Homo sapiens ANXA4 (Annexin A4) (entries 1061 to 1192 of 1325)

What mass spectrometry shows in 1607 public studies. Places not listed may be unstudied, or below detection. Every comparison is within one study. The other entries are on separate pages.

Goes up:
  primary colorectal cancer tumour vs normal colon tissue — formalin-fixed paraffin-embedded tissue from colorectal cancer patients — 1.5x (n=16)
  differentiated cells vs stem cells — differentiated epithelial cells of human colon organoids grown in vitro vs stem cells of human colon organoids grown in vitro — 2.1x (n=3)
  Torin vs DMSO — cultured human cells (FamC set) — 1.5x (n=4)
  60 days of differentiation vs undifferentiated stem cells — human neocortex-derived neuroepithelial stem cell cultures — 1.6x (n=3)
  90 days of differentiation vs undifferentiated stem cells — human neocortex-derived neuroepithelial stem cell cultures — 1.9x (n=3)
  embryoid body differentiation vs undifferentiated stem cells — embryoid bodies differentiated from human HS980 embryonic stem cells vs human HS980 embryonic stem cells — 3.1x (n=3)
  Barrett's esophagus vs normal esophagus — esophageal biopsies from humans — 4.5x (n=5)
  HSV-1 infection 72 h vs 0 h — human gingival fibroblasts cultured in vitro — 1.5x (n=3)
  YRDC knockdown vs control knockdown, both in high threonine medium — human GSC456 glioblastoma stem cells — 1.6x (n=4)
  gefitinib-resistant HCC827/GR vs parental HCC827 — human HCC827 lung adenocarcinoma cells — 10x (n=3)
  MRPS27 knockout vs wild type — human HEK293 cells — 2.9x (n=4)
  MRPS31 knockout vs wild type — human HEK293 cells — 2.1x (n=4)
  MFN2 knockout vs wild type — human HEK293 cells — 1.6x (n=5)
  COX6B1 knockout vs wild type — human HEK293 cells — 2.2x (n=3)
  ATP5F1B knockout vs wild type — human HEK293 cells — 2.3x (n=3)
  chronic heat stress 39 °C for 4 days vs 37 °C, wild type — human HEK293T cells — 1.6x (n=3)
  chronic heat stress 39 °C for 4 days vs 37 °C, Hsp90α knockout — human HEK293T cells — 1.9x (n=3)
  chronic heat stress 39 °C for 4 days vs 37 °C, Hsp90β knockout — human HEK293T cells — 1.9x (n=3)
  DMAC1 knockout vs wild type — human HEK293T cells — 2x (n=3)
  day 12 of hepatogenic differentiation vs day 0 undifferentiated — human induced pluripotent stem cells undergoing hepatogenic differentiation — 40x (n=4)
  day 12 of HC3X differentiation vs day 0 undifferentiated — human induced pluripotent stem cells undergoing hepatogenic differentiation — 60x (n=4)
  day 20 of HC3X differentiation vs day 0 undifferentiated — human induced pluripotent stem cells undergoing hepatogenic differentiation — 37x (n=4)
  venetoclax-azacitidine resistant subline vs parental — human HL-60 acute myeloid leukemia cells — 2.6x (n=4)
  miR-940 overexpression vs control pre-miR transfection — human HT-1080 fibrosarcoma cells — 2.1x (n=4)
  PHD2 and GSTP1 double knockout vs control — human HT29 colorectal cancer cells — 2.1x (n=3)
  ionizing radiation-induced senescence vs proliferating cells — human hTERT RPE-1 retinal pigment epithelial cells — 2.4x (n=4)
  day 7 vs day 0 of differentiation — human imBMEP-A immortalized bone marrow erythroid progenitor cells — 3.4x (n=8)
  replicative senescent vs proliferative — NP-40-soluble fraction of human IMR90 lung fibroblasts — 1.6x (n=4)
  replicative senescent vs proliferative, both ATP-supplemented — NP-40-soluble fraction of human IMR90 lung fibroblasts — 2x (n=4)
  replicative senescent vs proliferative — total lysate of human IMR90 lung fibroblasts — 1.8x (n=4)
  Inflachromene (5 days) vs untreated — proliferative early-passage human IMR90 lung fibroblasts — 2x (n=3)
  serum starvation (0.01% FBS, 1 day) vs complete medium — proliferative early-passage human IMR90 lung fibroblasts — 2x (n=3)
  replicative senescence vs proliferative cells — human IMR90 lung fibroblasts — 1.7x (n=4)
  replicative senescence vs proliferative — human IMR90 lung fibroblasts — 1.5x (n=4)
  replicative senescence vs proliferative, both treated with 8 uM Bortezomib for 4 h — human IMR90 lung fibroblasts — 1.7x (n=4)
  induced hepatocytes vs iPSCs, both control — induced hepatocytes differentiated from human iPSCs in culture vs human induced pluripotent stem cells — 6.2x (n=5)
  differentiation time point 10 vs time point 1 — human iPSC-derived NGN2-induced glutamatergic neurons — 6.1x (n=2)
  day 4 vs day 0 of neuronal differentiation — H9 human embryonic stem cells differentiating into induced neurons by NGN2 induction — 1.4x (n=2)
  FAM134A/B/C and TEX264 quadruple knockout vs wild type — day-12 induced neurons derived from human H9 embryonic stem cells — 1.3x (n=3)
  FAM134A/B/C, TEX264 and CCPG1 quintuple knockout vs wild type — day-12 induced neurons derived from human H9 embryonic stem cells — 1.5x (n=3)
  ATG12 knockout vs wild type — day-12 induced neurons derived from human H9 embryonic stem cells — 2.1x (n=3)
  day 60 vs day 5 of maturation, wild type — human iPSC-derived cardiomyocytes — 2.5x (n=3)
  day 60 vs day 5 of maturation, cTnC D65A mutant — human iPSC-derived cardiomyocytes — 2.7x (n=3)
  iPSC-derived endothelial cells (day 21) vs undifferentiated iPSCs — human iPSC-derived endothelial cells vs human induced pluripotent stem cells — 5.6x (n=3)
  day 17 of differentiation vs day 0 — human induced pluripotent stem cells differentiated into keratinocytes in culture — 15x (n=5)
  day 9 of differentiation vs day 0 iPSCs — human Ff-I01 iPSCs differentiated into hepatocyte-like cells in 2D culture — 2.7x (n=3)
  day 11 of differentiation vs day 0 iPSCs — human Ff-I01 iPSCs differentiated into hepatocyte-like cells in 2D culture — 2.3x (n=3)
  day 13 of differentiation vs day 0 iPSCs — human Ff-I01 iPSCs differentiated into hepatocyte-like cells in 2D culture — 2.3x (n=3)
  day 17 of differentiation vs day 0 iPSCs — human Ff-I01 iPSCs differentiated into hepatocyte-like cells in 2D culture — 3.3x (n=2)
  day 21 of differentiation vs day 0 iPSCs — human Ff-I01 iPSCs differentiated into hepatocyte-like cells in 2D culture — 8.1x (n=3)
  apical-out suspension culture vs Matrigel culture, both in differentiation medium for 6 days — human jejunal enteroids derived from adult stem cells — 2x (n=4)
  pitavastatin (24 h) vs DMSO, in LacZ-expressing cells — chronically BRAF-inhibitor adapted human K029A melanoma cells — 1.4x (n=3)
  PMA vs untreated, in SNORD127-inactivated cells — human K562 cells with SNORD127 gene inactivated — 3.1x (n=3)
  PMA vs untreated, in SNORD98-inactivated cells — human K562 cells with SNORD98 gene inactivated — 3.8x (n=4)
  PMA vs untreated, in SNORD91A-inactivated cells — human K562 cells with SNORD91A gene inactivated — 3.4x (n=4)
  differentiation day 4 (96 h) vs proliferating myoblasts (day -1) — immortalized human KM155C25 skeletal muscle satellite cells — 1.3x (n=3)
  severe alcohol-related hepatitis vs healthy liver — RIPA-soluble protein fraction of human liver tissue — 2.6x (n=11)
  alcohol-related cirrhosis vs healthy liver — RIPA-soluble protein fraction of human liver tissue — 2.8x (n=11)
  severe alcohol-related hepatitis vs healthy liver — RIPA-insoluble protein fraction of human liver tissue — 3.4x (n=11)
  M1 macrophages vs monocytes — monocyte-derived myeloid cells from healthy human blood donors vs monocytes from healthy human blood donors — 1.9x (n=3)
  M2 macrophages vs monocytes — monocyte-derived myeloid cells from healthy human blood donors vs monocytes from healthy human blood donors — 1.9x (n=3)
  TGF-β1 (10 days) vs untreated — human MCF10A cells — 1.3x (n=2)
  co-culture with neural progenitor cells vs spheroids alone — human MCF-7 breast cancer cells FACS-sorted from 3D spheroids — 3.2x (n=4)
  tamoxifen-resistant (TAMR) vs parental, both serum-starved and unstimulated — human MCF7 breast cancer cells — 4.9x (n=3)
  palbociclib (7 days) vs DMSO, in serum-containing medium — human MDA-MB-231 breast cancer cells — 2.3x (n=2)
  palbociclib (7 days) vs DMSO, serum-free medium for the last 24 h — human MDA-MB-231 breast cancer cells — 1.9x (n=3)
  radioresistant vs parental (radiosensitive) — human MDA-MB-231 triple-negative breast cancer cells — 5.7x (n=3)
  doxycycline-induced EWSR1-FLI1 knockdown vs untreated — human MHH-ES-1 Ewing sarcoma cells with doxycycline-inducible EWSR1-FLI1 shRNA — 1.9x (n=3)
  YKL-06-102 (24 h) vs DMSO — human MM.1S multiple myeloma cells — 1.3x (n=2)
  interferon gamma (M1 polarisation) vs M-CSF-only control — surface proteins of human monocyte-derived macrophages differentiated in culture from CD14+ blood monocytes — 2x (n=2)
  interleukin-4 (M2a polarisation) vs M-CSF-only control — surface proteins of human monocyte-derived macrophages differentiated in culture from CD14+ blood monocytes — 3.2x (n=2)
  M2a (M-CSF, then IL-4 and IL-13) vs M1 (GM-CSF, then LPS and IFN-γ) — primary human monocyte-derived macrophages differentiated in vitro from blood CD14+ monocytes — 3.6x (n=4)
  M2c (M-CSF, then IL-10) vs M1 (GM-CSF, then LPS and IFN-γ) — primary human monocyte-derived macrophages differentiated in vitro from blood CD14+ monocytes — 3.2x (n=4)
  differentiation time point 10 vs time point 1 — human iPSC-derived patterned motor neurons — 4.2x (n=2)
  DNMT3L knockout vs wild type — chromatin-enriched fraction of human H9 naive pluripotent stem cells — 1.9x (n=3)
  DOT1L inhibitor plus EZH2 inhibitor vs DMSO — human OCI-Ly18 diffuse large B cell lymphoma cells — 1.7x (n=4)
  radioresistant OE33R vs parental radiosensitive OE33P — human OE33 oesophageal adenocarcinoma cells — 1.6x (n=4)
  doxycycline-induced CDS2 knockout vs DMSO vehicle — human OMM2.5 uveal melanoma cells expressing Cas9 with a doxycycline-inducible CDS2 sgRNA — 1.3x (n=3)
  wheldone (1 µM, 24 h) vs DMSO — human OVCAR3 ovarian cancer cells — 1.7x (n=3)
  RMC-7977 (168 h) vs DMSO — human PANC-1 pancreatic cancer cells — 2.3x (n=3)
  day 59 duct-like organoids vs day 13 pancreatic progenitors — pancreatic cells differentiated in vitro from human embryonic stem cell line HUES8 — 3.8x (n=3)
  500 nM brequinar (7 days) vs DMSO — human PaTu-8902 pancreatic cancer cells — 1.5x (n=3)
  5 uM brequinar (7 days) vs DMSO — human PaTu-8902 pancreatic cancer cells — 3.4x (n=3)
  signet ring carcinoma cells vs non-cancerous epithelial cells — laser-microdissected cells from formalin-fixed prostate tissue of a patient with signet ring cell carcinoma — 1.6x (n=3)
  doxycycline-induced EWSR1-FLI1 knockdown vs untreated — human RD-ES Ewing sarcoma cells with doxycycline-inducible EWSR1-FLI1 shRNA — 2.7x (n=3)
  day 18 vs day 0 of neuronal induction, 2D culture — human ReNcell neural stem cells differentiated into neurons — 1.5x (n=2)
  day 18 vs day 0 of neuronal induction, 3D culture — human ReNcell neural stem cells differentiated into neurons — 1.4x (n=2)
  doxycycline-induced EWSR1-FLI1 knockdown vs untreated — human RH-1 Ewing sarcoma cells with doxycycline-inducible EWSR1-FLI1 shRNA — 1.5x (n=3)
  salivary duct carcinoma vs non-tumoral tissue — FFPE salivary gland tissue from patients — 6.6x (n=3)
  CTCF degradation by IAA (48 h) vs untreated — human SEM B-cell acute lymphoblastic leukemia cells carrying an auxin-inducible degron on CTCF — 1.5x (n=3)
  10 µM TBBPA vs DMSO (8 days) — in vitro differentiated human SGBS adipocytes — 1.8x (n=4)
  retinoic acid (7 days) vs vehicle — human SH-SY5Y neuroblastoma cells — 2.3x (n=3)
  heterozygous USP7 knockout vs wild type, differentiated — human SH-SY5Y neuroblastoma cells — 2.8x (n=3)
  FT671 vs DMSO, undifferentiated — human SH-SY5Y neuroblastoma cells — 2.5x (n=3)
  differentiation for 10 days vs undifferentiated, wild type — human SH-SY5Y neuroblastoma cells — 1.8x (n=3)
  3D culture vs 2D culture — human SK-HEP-1 hepatocellular carcinoma cells — 1.5x (n=4)
  MZ1-resistant vs parental — human SUM159 breast cancer cells — 1.7x (n=4)
  hypoxia vs normoxia, both at pH 7.4 — human SW1222 colorectal cancer cells — 1.6x (n=3)
  SW620 vs SW480 cells — human SW620 colorectal adenocarcinoma cells vs human SW480 colorectal adenocarcinoma cells — 2.2x (n=3)
  semantic dementia vs non-demented controls — laser-microdissected grey matter of temporal cortex from human post-mortem brain — 1.7x (n=22)
  early-onset Alzheimer's disease vs age-matched cognitively unimpaired younger controls — post-mortem middle temporal lobe grey matter from human donors — 1.7x (n=11)
  Sertoli cell only syndrome vs obstructive azoospermia with normal spermatogenesis — formalin-fixed paraffin-embedded testis biopsies from men with azoospermia — 3.3x (n=9)
  TNF plus cycloheximide (24 h) vs before treatment — culture supernatant of human THP-1 cells — 1.9x (n=4)
  MVA infection (12 h) vs mock-infected (12 h) — PMA-differentiated human THP-1 macrophages — 1.6x (n=2)
  MVA infection with cytosine arabinoside (12 h) vs mock-infected (12 h) — PMA-differentiated human THP-1 macrophages — 1.6x (n=2)
  2-bromopalmitate vs DMSO vehicle — PMA-differentiated human THP-1 macrophages stimulated with LPS and IFNγ for 3 h — 1.8x (n=3)
  2% DMSO vs N2B27 medium without DMSO — human naive pluripotent stem cells differentiated in 2D culture toward trophectoderm — 2.2x
  BAP1 overexpression vs control — trophoblast organoids derived from human trophoblast stem cells — 1.5x (n=3)
  DON vs untreated — human U1 promonocytic cells latently infected with HIV-1 — 1.3x (n=3)
  temozolomide for 6 days vs untreated — human U251 glioblastoma cells under continuous temozolomide treatment — 1.7x (n=5)
  Nutlin-3a (24 h) vs DMSO, in parental cells — human U2OS osteosarcoma cells — 2.1x (n=10)
  Nutlin-3a (24 h) vs DMSO, in RFX7 knock-out cells — human U2OS osteosarcoma cells — 1.9x (n=10)
  MS chronic inactive lesion vs control white matter — laser-microdissected formalin-fixed post-mortem human brain tissue — 4.6x (n=3)

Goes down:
  22Rv1 prostate cancer cells vs benign RWPE-1 cells, both in MEM — human 22Rv1 prostate cancer cells vs human RWPE-1 benign prostate epithelial cells — 1.5x (n=3)
  thalidomide-degrader-resistant vs parental — human A1847 ovarian cancer cells — 1.9x (n=4)
  EBV infection (2 days) vs uninfected — primary B cells isolated from human peripheral blood and cultured — 1.8x (n=3)
  EBV infection (4 days) vs uninfected — primary B cells isolated from human peripheral blood and cultured — 2.7x (n=3)
  EBV infection (7 days) vs uninfected — primary B cells isolated from human peripheral blood and cultured — 2.2x (n=3)
  EBV infection (14 days) vs uninfected — primary B cells isolated from human peripheral blood and cultured — 1.8x (n=3)
  BT-549 triple-negative breast cancer cells vs non-tumorigenic MCF-10A cells — human BT-549 breast cancer cells vs human MCF-10A breast epithelial cells — 1.7x (n=9)
  ERRα shRNA knockdown vs control shRNA — human Caki-1 clear cell renal carcinoma cells — 2x (n=3)
  ancestral SARS-CoV-2 (7 days) vs UV-inactivated ancestral virus — human Calu-3 lung adenocarcinoma cells — 1.3x (n=3)
  ancestral SARS-CoV-2 (7 days) vs not infected — human Calu-3 lung adenocarcinoma cells — 1.3x (n=3)
  alpha variant SARS-CoV-2 (7 days) vs not infected — human Calu-3 lung adenocarcinoma cells — 1.5x (n=3)
  day 25 vs day 0 of differentiation — human cerebral organoids derived from stem cells — 1.6x (n=4)
  day 43 vs day 0 of differentiation — human cerebral organoids derived from stem cells — 1.6x (n=4)
  day 70 vs day 0 of differentiation — human cerebral organoids derived from stem cells — 1.7x (n=4)
  day 120 vs day 0 of differentiation — human cerebral organoids derived from stem cells — 1.6x (n=4)
  cortical organoids (IDMA medium) vs undifferentiated iPSCs — 10-week cortical organoids differentiated from human induced pluripotent stem cells vs human induced pluripotent stem cells (UCLiOO017-A-1 line) — quantified only in iPSC (n=3)
  Plasmax vs DMEM culture medium — human CRL-1620 brain cancer cells — 1.8x (n=3)
  14 days of differentiation (PBS) vs undifferentiated — human neural stem cells differentiated in culture for 14 days vs human neural stem cells in culture — 1.9x (n=3)
  rosiglitazone vs solvent control — adipocytes differentiated in culture from stromal vascular fraction cells of human subcutaneous adipose tissue — 2x (n=7)